**Pseudomonas aeruginosa argC N-acetyl-gamma-glutamyl-phosphate reductase**

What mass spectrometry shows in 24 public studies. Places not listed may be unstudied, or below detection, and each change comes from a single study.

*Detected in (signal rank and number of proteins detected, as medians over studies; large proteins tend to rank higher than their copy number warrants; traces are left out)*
• pellicle biofilm	rank 110 of 1800 (1 study)
• cultured cells	rank 530 of 2600 (20 studies, middle half 370 to 680)
• cultured cells (Pseudomonas aeruginosa with Pseudomonas phage phiKZ)	rank 570 of 3000 (2 studies, 390 to 760)
• intracellular in epithelial cells (Pseudomonas aeruginosa with Homo sapiens)	rank 930 of 4200 (1 study)
• cultured cells (Pseudomonas aeruginosa with Pseudomonas phage WCHPA-P1)	rank 1300 of 3400 (1 study)

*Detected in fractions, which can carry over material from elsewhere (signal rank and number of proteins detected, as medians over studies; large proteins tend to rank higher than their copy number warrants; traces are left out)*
• cultured cells, culture medium	rank 92 of 400 (2 studies, 67 to 120)
• cultured cells, soluble fraction	rank 380 of 2200 (1 study)

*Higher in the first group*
• Pseudomonas aeruginosa UCBPP-PA14 cells in MOPS minimal medium; nutrient-replete growth vs 48 h nitrogen starvation: 1.7x (n=4)